Title: Phospholipase A-2-activating protein (APZ42_022229), Daphnia magna [A0A164W5U9]

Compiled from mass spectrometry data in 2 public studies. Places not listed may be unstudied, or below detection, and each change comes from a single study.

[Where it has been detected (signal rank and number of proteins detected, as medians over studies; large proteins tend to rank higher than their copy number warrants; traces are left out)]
• whole body [no. 1200 of 4400 (1 study)]
• gut [no. 1400 of 5000 (1 study)]
• whole organism [no. 1200 of 2300 (1 study)]